**Staphylococcus aureus SAUSA300_1456 – Alpha-amylase**

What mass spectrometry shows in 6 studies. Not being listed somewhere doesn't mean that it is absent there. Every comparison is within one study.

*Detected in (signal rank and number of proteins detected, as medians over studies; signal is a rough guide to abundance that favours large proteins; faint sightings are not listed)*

- cultured cells	no. 680 of 1400 (6 studies, 430 to 1300)

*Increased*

- cells of Staphylococcus aureus USA300 LAC grown in TSB | 6 h vs 3 h of growth | 3.3-fold (n=4)
- cells of Staphylococcus aureus USA300 LAC grown in TSB | 16 h vs 3 h of growth | 5.2-fold (n=4)
- secreted proteins from Staphylococcus aureus USA300 LAC cultures grown in TSB | 16 h vs 3 h of growth | 2.3-fold (n=4)

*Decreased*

- Staphylococcus aureus USA300 LAC wild-type cells grown in TSB | 500 µM 2,2-dipyridyl (6 h) vs untreated | 1.5-fold (n=3)
- Staphylococcus aureus USA300 Lac (JE2) cells | 6 µM L15 (5 h) vs DMSO | 1.7-fold (n=4)
- Staphylococcus aureus USA300 JE2 cultures in BHI broth | cefazolin (16 µg/mL) vs untreated | 2-fold (n=3)